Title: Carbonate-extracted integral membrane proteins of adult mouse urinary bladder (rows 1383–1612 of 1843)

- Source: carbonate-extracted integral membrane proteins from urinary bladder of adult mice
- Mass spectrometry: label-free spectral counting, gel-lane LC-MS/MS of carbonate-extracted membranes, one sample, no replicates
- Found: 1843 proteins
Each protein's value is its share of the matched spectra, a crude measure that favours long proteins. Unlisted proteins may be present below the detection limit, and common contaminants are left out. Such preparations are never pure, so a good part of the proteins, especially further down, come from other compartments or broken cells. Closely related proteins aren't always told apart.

Rank,Gene,Protein,Share (%),Known location
1383,Tspan8,Tetraspanin-8,0.017,cell membrane
1384,Srp54,Signal recognition particle subunit SRP54,0.017,nucleus and cytoplasm
1385,Lasp1,LIM and SH3 domain protein 1,0.017,cytoplasm and cell cortex
1386,Ccdc51,Mitochondrial potassium channel,0.017,mitochondrion
1387,P2rx4,P2X purinoceptor 4,0.017,cell membrane and lysosome
1388,Arf6,ADP-ribosylation factor 6,0.017,cytoplasm and cytosol
1389,Pi4k2a,Phosphatidylinositol 4-kinase type 2-alpha,0.017,Golgi and membrane raft
1390,Myl4,Myosin light chain 4,0.017,
1391,Tomm40l,Mitochondrial import receptor subunit TOM40B,0.017,mitochondrion
1392,Ppfibp2,Liprin-beta-2,0.017,
1393,Tln2,Talin-2,0.017,cytoplasm and cell junction
1394,Cenpv,Centromere protein V,0.017,chromosome and centromere
1395,Ccny,Cyclin-Y,0.017,cell membrane
1396,Hgsnat,Heparan-alpha-glucosaminide N-acetyltransferase,0.013,lysosome
1397,Ak3,"GTP:AMP phosphotransferase AK3, mitochondrial",0.013,mitochondrion
1398,Gng12,Guanine nucleotide-binding protein G(I)/G(S)/G(O) subunit gamma-12,0.013,cell membrane
1399,Scd1,Acyl-CoA desaturase 1,0.013,endoplasmic reticulum and microsome membrane
1400,Gpd1,"Glycerol-3-phosphate dehydrogenase [NAD(+)], cytoplasmic",0.013,cytoplasm
1401,Fndc3b,Fibronectin type III domain-containing protein 3B,0.013,membrane
1402,Psmd1,26S proteasome non-ATPase regulatory subunit 1,0.013,
1403,Tpp1,Tripeptidyl-peptidase 1,0.013,lysosome and melanosome
1404,Dnaja2,DnaJ homolog subfamily A member 2,0.013,membrane
1405,Rdx,Radixin,0.013,cell membrane and cytoplasm
1406,Tmem30b,Cell cycle control protein 50B,0.013,cell membrane
1407,Cept1,Choline/ethanolaminephosphotransferase 1,0.013,endoplasmic reticulum and nucleus
1408,Psmd12,26S proteasome non-ATPase regulatory subunit 12,0.013,
1409,Gpr39,G-protein coupled receptor 39,0.013,cell membrane
1410,Tspan14,Tetraspanin-14,0.013,cell membrane
1411,Tmem11,"Transmembrane protein 11, mitochondrial",0.013,mitochondrion
1412,Pex13,Peroxisomal membrane protein PEX13,0.013,peroxisome
1413,Rpl36a,Large ribosomal subunit protein eL42,0.013,cytoplasm
1414,Tapt1,Transmembrane anterior posterior transformation protein 1,0.013,cytoplasm and cytoskeleton
1415,Agpat5,1-acyl-sn-glycerol-3-phosphate acyltransferase epsilon,0.013,endoplasmic reticulum and nucleus
1416,Hax1,HCLS1-associated protein X-1,0.013,mitochondrion and endoplasmic reticulum
1417,Ttr,Transthyretin,0.013,secreted
1418,Rnpep,Aminopeptidase B,0.013,secreted
1419,Pla2g4a,Cytosolic phospholipase A2,0.013,cytoplasm and Golgi
1420,S100a16,Protein S100-A16,0.013,nucleus and nucleolus
1421,Ptges,Prostaglandin E synthase,0.013,membrane and cytoplasm
1422,Clec10a,C-type lectin domain family 10 member A,0.013,membrane
1423,Ppp1r12c,Protein phosphatase 1 regulatory subunit 12C,0.013,cytoplasm and cytoskeleton
1424,Isoc2a,Isochorismatase domain-containing protein 2A,0.013,cytoplasm and nucleus
1425,Atp5f1e,"ATP synthase F(1) complex subunit epsilon, mitochondrial",0.013,mitochondrion
1426,Gm58354,"Predicted gene, 58354",0.013,
1427,Sparcl1,SPARC-like protein 1,0.013,secreted and extracellular space
1428,Ddx39b,Spliceosome RNA helicase Ddx39b,0.013,nucleus and cytoplasm
1429,Capg,Macrophage-capping protein,0.013,nucleus and cytoplasm
1430,Rps12,Small ribosomal subunit protein eS12,0.013,nucleus and nucleolus
1431,Smc1a,Structural maintenance of chromosomes protein 1A,0.013,nucleus and chromosome
1432,Uso1,General vesicular transport factor p115,0.013,cytoplasm and cytosol
1433,Calu,Calumenin,0.013,endoplasmic reticulum and Golgi
1434,Ethe1,"Persulfide dioxygenase ETHE1, mitochondrial",0.013,cytoplasm and nucleus
1435,H1-4,Histone H1.4,0.013,nucleus and chromosome
1436,Hibadh,"3-hydroxyisobutyrate dehydrogenase, mitochondrial",0.013,mitochondrion
1437,Arl1,ADP-ribosylation factor-like protein 1,0.013,Golgi and membrane
1438,Ebpl,Emopamil-binding protein-like,0.013,endoplasmic reticulum
1439,Tmprss2,Transmembrane protease serine 2,0.013,cell membrane and secreted
1440,Enah,Protein enabled homolog,0.013,cytoplasm and cytoskeleton
1441,Pi16,Peptidase inhibitor 16,0.013,secreted
1442,S100a10,Protein S100-A10,0.013,
1443,Plp2,Proteolipid protein 2,0.013,membrane
1444,Rab11a,Ras-related protein Rab-11A,0.013,cell membrane and endosome membrane
1445,Psca,Prostate stem cell antigen,0.013,cell membrane
1446,Nup155,Nuclear pore complex protein Nup155,0.013,nucleus and nuclear pore complex
1447,Ebp,"3-beta-hydroxysteroid-Delta(8),Delta(7)-isomerase",0.013,endoplasmic reticulum and nucleus
1448,Tuba1a,Tubulin alpha-1A chain,0.013,cytoplasm and cytoskeleton
1449,Sec61b,Protein transport protein Sec61 subunit beta,0.013,endoplasmic reticulum
1450,Gdpd3,Lysophospholipase D GDPD3,0.013,membrane and cytoplasm
1451,Gpx8,Probable glutathione peroxidase 8,0.013,membrane
1452,Gas1,Growth arrest-specific protein 1,0.013,cell membrane
1453,Tspan6,Tetraspanin-6,0.013,membrane
1454,Bok,Bcl-2-related ovarian killer protein,0.013,mitochondrion and endoplasmic reticulum
1455,Ddr2,Discoidin domain-containing receptor 2,0.013,cell membrane
1456,Entpd5,Ectonucleoside triphosphate diphosphohydrolase 5,0.013,endoplasmic reticulum and secreted
1457,Dglucy,"D-glutamate cyclase, mitochondrial",0.013,mitochondrion
1458,Lgals3bp,Galectin-3-binding protein,0.013,secreted and extracellular space
1459,Gstt3,Glutathione S-transferase theta-3,0.013,cytoplasm
1460,Rhoc,Rho-related GTP-binding protein RhoC,0.013,cell membrane and cleavage furrow
1461,Alox5ap,Arachidonate 5-lipoxygenase-activating protein,0.013,nucleus and endoplasmic reticulum
1462,Sigmar1,Sigma non-opioid intracellular receptor 1,0.013,nucleus and cytoplasmic vesicle
1463,Rab8b,Ras-related protein Rab-8B,0.013,cell membrane and cytoplasmic vesicle
1464,Psmb3,Proteasome subunit beta type-3,0.013,cytoplasm and nucleus
1465,Tmem160,Transmembrane protein 160,0.013,mitochondrion
1466,Tmed1,Transmembrane emp24 domain-containing protein 1,0.013,cell membrane and endoplasmic reticulum
1467,Lamtor2,Ragulator complex protein LAMTOR2,0.013,late endosome membrane and lysosome
1468,Bst2,Bone marrow stromal antigen 2,0.013,Golgi and cell membrane
1469,Rpl36,Large ribosomal subunit protein eL36,0.013,cytoplasm and cytosol
1470,Gpr107,Protein GPR107,0.013,cell membrane and Golgi
1471,Emc10,ER membrane protein complex subunit 10,0.013,secreted and endoplasmic reticulum
1472,Sypl1,Synaptophysin-like protein 1,0.013,cytoplasmic vesicle membrane and melanosome
1473,Adid,Adiponectin d,0.013,
1474,Cd82,CD82 antigen,0.013,cell membrane and cytoplasmic vesicle
1475,Clcn5,H(+)/Cl(-) exchange transporter 5,0.013,Golgi and endosome membrane
1476,mt-Nd2,NADH-ubiquinone oxidoreductase chain 2,0.013,mitochondrion
1477,Stbd1,Starch-binding domain-containing protein 1,0.013,preautophagosomal structure membrane and endoplasmic reticulum
1478,Atrn,Attractin,0.013,cell membrane
1479,Upf1,Regulator of nonsense transcripts 1,0.013,cytoplasm and p-body
1480,Styk1,Tyrosine-protein kinase STYK1,0.013,membrane
1481,Farsa,Phenylalanine--tRNA ligase alpha subunit,0.013,cytoplasm
1482,Rab33b,Ras-related protein Rab-33B,0.013,Golgi and preautophagosomal structure membrane
1483,Pura,Transcriptional activator protein Pur-alpha,0.013,nucleus
1484,Cmklr1,Chemerin-like receptor 1,0.013,cell membrane
1485,Psmd5,26S proteasome non-ATPase regulatory subunit 5,0.013,
1486,Tmem205,Transmembrane protein 205,0.013,membrane
1487,Selenoi,Ethanolaminephosphotransferase 1,0.013,endoplasmic reticulum
1488,Mfsd10,Major facilitator superfamily domain-containing protein 10,0.013,nucleus and cell membrane
1489,Adh5,Alcohol dehydrogenase class-3,0.013,cytoplasm
1490,Cox7a2l,"Cytochrome c oxidase subunit 7A2-like, mitochondrial",0.013,mitochondrion
1491,Rps26,Small ribosomal subunit protein eS26,0.013,cytoplasm and cytosol
1492,Ssr1,Translocon-associated protein subunit alpha,0.013,endoplasmic reticulum
1493,Atp5mj,"ATP synthase F(0) complex subunit j, mitochondrial",0.013,mitochondrion
1494,S100a11,Protein S100-A11,0.013,cytoplasm and nucleus
1495,Nars1,"Asparagine--tRNA ligase, cytoplasmic",0.013,cytoplasm
1496,Prkaa1,5'-AMP-activated protein kinase catalytic subunit alpha-1,0.013,cytoplasm and nucleus
1497,Gbp2,Guanylate-binding protein 2,0.013,cytoplasmic vesicle membrane and Golgi
1498,Adsl,Adenylosuccinate lyase,0.013,
1499,Eef1d,Elongation factor 1-delta,0.013,nucleus
1500,Cse1l,Exportin-2,0.013,cytoplasm and nucleus
1501,Rtcb,RNA-splicing ligase RtcB homolog,0.013,nucleus and cytoplasm
1502,Ahsa1,Activator of 90 kDa heat shock protein ATPase homolog 1,0.013,cytoplasm and cytosol
1503,Ggt5,Glutathione hydrolase 5 proenzyme,0.013,membrane
1504,Abcg2,Broad substrate specificity ATP-binding cassette transporter ABCG2,0.013,cell membrane and apical cell membrane
1505,Cd200,OX-2 membrane glycoprotein,0.013,cell membrane
1506,Fndc3a,Fibronectin type-III domain-containing protein 3A,0.013,Golgi
1507,Uqcrh,"Cytochrome b-c1 complex subunit 6, mitochondrial",0.013,mitochondrion
1508,Prnp,Major prion protein,0.013,cell membrane and Golgi
1509,Tmem120a,Transmembrane protein 120A,0.013,cell membrane and nucleus
1510,Rab24,Ras-related protein Rab-24,0.013,cytoplasm and cytosol
1511,Timmdc1,"Complex I assembly factor TIMMDC1, mitochondrial",0.013,mitochondrion
1512,Syvn1,E3 ubiquitin-protein ligase synoviolin,0.013,endoplasmic reticulum
1513,Ptprf,Receptor-type tyrosine-protein phosphatase F,0.013,membrane
1514,Cybb,NADPH oxidase 2,0.013,cell membrane
1515,Man1a2,"Mannosyl-oligosaccharide 1,2-alpha-mannosidase IB",0.013,Golgi
1516,Rab27a,Ras-related protein Rab-27A,0.013,membrane and melanosome
1517,Rps23,Small ribosomal subunit protein uS12,0.013,cytoplasm and cytosol
1518,Crip2,Cysteine-rich protein 2,0.013,
1519,Dnajc1,DnaJ homolog subfamily C member 1,0.013,endoplasmic reticulum and nucleus
1520,Cend1,Cell cycle exit and neuronal differentiation protein 1,0.013,membrane
1521,Tars1,"Threonine--tRNA ligase 1, cytoplasmic",0.013,cytoplasm
1522,Ddah2,Putative hydrolase DDAH2,0.013,cytoplasm and mitochondrion
1523,Ahcyl1,S-adenosylhomocysteine hydrolase-like protein 1,0.013,endoplasmic reticulum and cytoplasm
1524,Glb1l2,Beta-galactosidase-1-like protein 2,0.013,secreted
1525,Agpat2,1-acyl-sn-glycerol-3-phosphate acyltransferase beta,0.013,endoplasmic reticulum
1526,Atp6v1h,V-type proton ATPase subunit H,0.013,cytoplasmic vesicle and clathrin-coated vesicle membrane
1527,Egfr,Epidermal growth factor receptor,0.013,cell membrane and endoplasmic reticulum
1528,Mgll,Monoglyceride lipase,0.013,cytoplasm and cytosol
1529,Ndrg1,Protein NDRG1,0.013,cytoplasm and cytosol
1530,Dnajb11,DnaJ homolog subfamily B member 11,0.013,endoplasmic reticulum
1531,Hs2st1,Heparan sulfate 2-O-sulfotransferase 1,0.013,Golgi
1532,Vamp3,Vesicle-associated membrane protein 3,0.013,early endosome membrane and recycling endosome membrane
1533,Pdxk,Pyridoxal kinase,0.013,cytoplasm and cytosol
1534,Gcn1,Stalled ribosome sensor GCN1,0.013,cytoplasm
1535,Dnajc19,Mitochondrial import inner membrane translocase subunit TIM14,0.013,mitochondrion
1536,Aldh5a1,"Succinate-semialdehyde dehydrogenase, mitochondrial",0.013,mitochondrion
1537,C2cd2,C2 domain-containing protein 2,0.013,membrane
1538,Arpc1a,Actin-related protein 2/3 complex subunit 1A,0.013,cytoplasm and cytoskeleton
1539,Pcyox1l,Prenylcysteine oxidase 1-like,0.013,secreted
1540,Rps14,Small ribosomal subunit protein uS11,0.013,cytoplasm and nucleus
1541,Scfd2,Sec1 family domain-containing protein 2,0.013,
1542,Ptpra,Receptor-type tyrosine-protein phosphatase alpha,0.013,cell membrane and cell junction
1543,Gnb4,Guanine nucleotide-binding protein subunit beta-4,0.013,
1544,Pacsin2,Protein kinase C and casein kinase substrate in neurons protein 2,0.013,cytoplasm and cytoskeleton
1545,Pabpc1,Polyadenylate-binding protein 1,0.013,cytoplasm and stress granule
1546,Ldb3,LIM domain-binding protein 3,0.013,cytoplasm and perinuclear region
1547,Bpnt2,"Golgi-resident adenosine 3',5'-bisphosphate 3'-phosphatase",0.013,Golgi
1548,Scp2,Sterol carrier protein 2,0.013,cytoplasm and peroxisome
1549,Rap2b,Ras-related protein Rap-2b,0.013,recycling endosome membrane
1550,Arfgap3,ADP-ribosylation factor GTPase-activating protein 3,0.013,cytoplasm and Golgi
1551,Pgs1,"CDP-diacylglycerol--glycerol-3-phosphate 3-phosphatidyltransferase, mitochondrial",0.013,mitochondrion
1552,Dnajb12,DnaJ homolog subfamily B member 12,0.013,endoplasmic reticulum and nucleus
1553,Prkcd,Protein kinase C delta type,0.013,cytoplasm and perinuclear region
1554,Yes1,Tyrosine-protein kinase Yes,0.013,cell membrane and cytoplasm
1555,Cryab,Alpha-crystallin B chain,0.013,cytoplasm and cytosol
1556,Lclat1,Lysocardiolipin acyltransferase 1,0.013,endoplasmic reticulum
1557,Acad12,"Acyl-Coenzyme A dehydrogenase family, member 12",0.013,
1558,Dctn1,Dynactin subunit 1,0.013,cytoplasm and cytoskeleton
1559,Cad,Multifunctional protein CAD,0.013,cytoplasm and nucleus
1560,Tmem30a,Cell cycle control protein 50A,0.013,membrane and cell membrane
1561,Samhd1,Deoxynucleoside triphosphate triphosphohydrolase SAMHD1,0.013,nucleus and chromosome
1562,Aars1,"Alanine--tRNA ligase, cytoplasmic",0.013,cytoplasm and nucleus
1563,Slc2a1,"Solute carrier family 2, facilitated glucose transporter member 1",0.013,cell membrane and photoreceptor inner segment
1564,Fam3c,Protein FAM3C,0.013,secreted and cytoplasmic vesicle
1565,Sec62,Translocation protein SEC62,0.013,endoplasmic reticulum
1566,Arpc4,Actin-related protein 2/3 complex subunit 4,0.013,cytoplasm and cytoskeleton
1567,Rab32,Ras-related protein Rab-32,0.013,mitochondrion and cytoplasmic vesicle
1568,Stx16,Syntaxin-16,0.013,Golgi
1569,Mpv17,Mitochondrial inner membrane protein Mpv17,0.013,mitochondrion
1570,Emc7,Endoplasmic reticulum membrane protein complex subunit 7,0.013,endoplasmic reticulum
1571,Add3,Gamma-adducin,0.013,cytoplasm and cytoskeleton
1572,Unc93b1,Protein unc-93 homolog B1,0.013,endoplasmic reticulum and endosome
1573,Nipsnap1,Protein NipSnap homolog 1,0.013,mitochondrion
1574,Psma7,Proteasome subunit alpha type-7,0.013,cytoplasm and nucleus
1575,H2-Aa,"H-2 class II histocompatibility antigen, A-B alpha chain",0.013,membrane
1576,Marcks,Myristoylated alanine-rich C-kinase substrate,0.013,cell membrane and cytoplasm
1577,Cers6,Ceramide synthase 6,0.013,endoplasmic reticulum
1578,Myl1,"Myosin light chain 1/3, skeletal muscle isoform",0.013,
1579,Slc22a18,Solute carrier family 22 member 18,0.013,
1580,Arpc3,Actin-related protein 2/3 complex subunit 3,0.013,cytoplasm and cytoskeleton
1581,Prkar2a,cAMP-dependent protein kinase type II-alpha regulatory subunit,0.013,cytoplasm and cell membrane
1582,Psma6,Proteasome subunit alpha type-6,0.013,cytoplasm and nucleus
1583,Psma3,Proteasome subunit alpha type-3,0.013,cytoplasm and nucleus
1584,Sod1,Superoxide dismutase [Cu-Zn],0.013,cytoplasm and nucleus
1585,Serpina1e,Alpha-1-antitrypsin 1-5,0.013,secreted
1586,Adam9,Disintegrin and metalloproteinase domain-containing protein 9,0.013,cell membrane
1587,Cap2,Adenylyl cyclase-associated protein 2,0.013,cell membrane
1588,Pld1,Phospholipase D1,0.013,cytoplasm and perinuclear region
1589,Snap23,Synaptosomal-associated protein 23,0.013,cell membrane and synapse
1590,Erap1,Endoplasmic reticulum aminopeptidase 1,0.013,endoplasmic reticulum
1591,Capns1,Calpain small subunit 1,0.013,cytoplasm and cell membrane
1592,Col6a6,Collagen alpha-6(VI) chain,0.013,secreted and extracellular space
1593,Gosr2,Golgi SNAP receptor complex member 2,0.013,Golgi and endoplasmic reticulum
1594,Ddb1,DNA damage-binding protein 1,0.013,cytoplasm and nucleus
1595,Rab1b,Ras-related protein Rab-1B,0.013,cytoplasm and membrane
1596,Ergic3,Endoplasmic reticulum-Golgi intermediate compartment protein 3,0.013,endoplasmic reticulum and Golgi
1597,Pigk,GPI-anchor transamidase,0.013,endoplasmic reticulum
1598,Cd38,ADP-ribosyl cyclase/cyclic ADP-ribose hydrolase 1,0.013,membrane
1599,Rpl23,Large ribosomal subunit protein uL14,0.013,cytoplasm
1600,Clic4,Chloride intracellular channel protein 4,0.013,cytoplasm and cytoskeleton
1601,Pnpla6,Patatin-like phospholipase domain-containing protein 6,0.013,endoplasmic reticulum
1602,Arcn1,Coatomer subunit delta,0.013,cytoplasm and Golgi
1603,Vti1b,Vesicle transport through interaction with t-SNAREs homolog 1B,0.013,early endosome membrane and late endosome membrane
1604,Ckmt2,"Creatine kinase S-type, mitochondrial",0.013,mitochondrion
1605,Dnm1l,Dynamin-1-like protein,0.013,cytoplasm and cytosol
1606,Psmd11,26S proteasome non-ATPase regulatory subunit 11,0.013,
1607,Stx6,Syntaxin-6,0.013,Golgi and recycling endosome membrane
1608,Rps15a,Small ribosomal subunit protein uS8,0.013,cytoplasm and nucleus
1609,Zw10,Centromere/kinetochore protein zw10 homolog,0.013,cytoplasm and endoplasmic reticulum
1610,Ppp2r2a,Serine/threonine-protein phosphatase 2A 55 kDa regulatory subunit B alpha isoform,0.013,
1611,Scamp3,Secretory carrier-associated membrane protein 3,0.013,membrane
1612,Tmcc3,Transmembrane and coiled-coil domain protein 3,0.013,endoplasmic reticulum